== PF3D7_1368300, Uncharacterized protein in Plasmodium falciparum [C0H5L3] ==

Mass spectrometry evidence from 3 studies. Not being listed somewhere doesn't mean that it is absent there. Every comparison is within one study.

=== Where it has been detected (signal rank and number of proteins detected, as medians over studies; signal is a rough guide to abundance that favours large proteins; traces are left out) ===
  asexual blood stage (Plasmodium falciparum with Homo sapiens)  rank 2700 of 5900 (1 study)
  cultured cells  rank 2300 of 3500 (1 study)
  gametocytes  rank 3000 of 4300 (1 study)